## Programmed cell death 6 (pdcd6), Danio rerio

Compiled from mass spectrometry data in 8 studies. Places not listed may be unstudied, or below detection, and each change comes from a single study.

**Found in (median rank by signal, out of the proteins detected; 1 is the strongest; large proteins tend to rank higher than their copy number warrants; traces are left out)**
- gastrointestinal tract — rank 540 of 1700 (1 study)
- PAC2 cells — rank 1600 of 6400 (1 study)
- larval trunk — rank 1700 of 5700 (1 study)
- eye — rank 1600 of 2700 (1 study)
- atrium — rank 2600 of 5300 (1 study)
- ventricle — rank 2800 of 5000 (1 study)
- sperm — rank 3000 of 4700 (1 study)
- liver — rank 3200 of 5200 (1 study)

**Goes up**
- zebrafish PAC2 embryonic cell line cultured cells | day 28 (late stationary phase) vs day 4 (early exponential phase) | 1.8× (n=3)

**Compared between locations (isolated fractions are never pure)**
- lens of adult wild-type AB zebrafish | lens nucleus vs lens cortex | 1.7× higher (n=3)